## Drosophila melanogaster Med (Mothers against decapentaplegic homolog)

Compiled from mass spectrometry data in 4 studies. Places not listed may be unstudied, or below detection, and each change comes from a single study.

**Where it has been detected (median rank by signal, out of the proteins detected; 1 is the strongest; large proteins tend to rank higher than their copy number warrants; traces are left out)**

  prepupa [#2100 of 6900 (1 study)]
  larva [#2100 of 5000 (1 study)]
  head [#3500 of 5500 (2 studies, 2200 to 4700)]

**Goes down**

  Fl(2)d knockdown vs lacZ control knockdown — Drosophila S2R+ cells — 1.6× (n=4)